Mitogen-activated protein kinase kinase kinase 20 (Map3k20), Rattus norvegicus

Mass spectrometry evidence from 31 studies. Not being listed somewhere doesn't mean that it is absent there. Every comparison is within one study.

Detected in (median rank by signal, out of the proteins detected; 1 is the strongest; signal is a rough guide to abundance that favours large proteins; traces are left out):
* lung [#1800 of 7600 (2 studies, 1100 to 2500)]
* heart left ventricle [#1400 of 3300 (4 studies, 250 to 1600)]
* right ventricle [#1700 of 5300 (1 study)]
* right atrium [#1900 of 5700 (1 study)]
* left atrium [#1900 of 5600 (1 study)]
* heart [#1700 of 4400 (7 studies, 1000 to 3000)]
* trigeminal ganglion [#1800 of 4800 (1 study)]
* left ventricle [#2000 of 5400 (1 study)]
* skeletal muscle [#1800 of 3400 (1 study)]
* NR8383 cells [#2800 of 6000 (1 study)]
* astrocytes [#2300 of 3700 (1 study)]
* cultured neuronal cells [#3100 of 6300 (1 study)]
* atrial cardiomyocytes [#2700 of 4400 (1 study)]
* primitive heart tube [#3600 of 7100 (1 study)]
* cerebellar white matter [#3000 of 4900 (1 study)]
* INS-1E cells [#4400 of 10000 (1 study)]
* hippocampus [#3300 of 5200 (4 studies, 2100 to 4300)]
* spinal cord [#4000 of 6900 (2 studies, 3500 to 4400)]
* cerebellum molecular layer [#3600 of 5100 (1 study)]
* frontal cortex [#4200 of 6700 (1 study)]
* bone marrow mesenchymal stromal cells [#4700 of 7300 (1 study)]

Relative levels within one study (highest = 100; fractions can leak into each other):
* skeletal muscle 100, lung 65, kidney 11, testis 7
* tumor cell spheroids 100, angiotumoroids 40, microvascular fragment spheroids 22
* fractions of INS-1E cells: cytoplasm 100, whole 45, nucleus 12, membranes 10

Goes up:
* angiotumoroid (tumor cells plus microvascular fragments) vs microvascular fragment spheroid, in angiotumoroids of primary rat breast tumor cells co-cultured with adipose-derived microvascular fragments in low-attachment culture vs spheroids of rat adipose-derived microvascular fragments grown in low-attachment culture: 1.8-fold (n=4)

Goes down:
* angiotumoroid (tumor cells plus microvascular fragments) vs tumor cell spheroid, in angiotumoroids of primary rat breast tumor cells co-cultured with adipose-derived microvascular fragments in low-attachment culture vs spheroids of primary rat breast tumor cells grown in low-attachment culture: 2.3-fold (n=4)

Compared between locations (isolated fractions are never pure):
* cytoplasm vs total lysate, in Rattus norvegicus INS-1E cells: 1.6-fold higher (n=3)
* membrane fraction vs total lysate, in Rattus norvegicus INS-1E cells: 5.1-fold lower (n=3)
* nucleus vs total lysate, in Rattus norvegicus INS-1E cells: 4.1-fold lower (n=3)
* lung vs kidney, in Rattus norvegicus: 5.5-fold higher (n=4)
* leg muscle vs kidney, in Rattus norvegicus: 9.8-fold higher (n=4)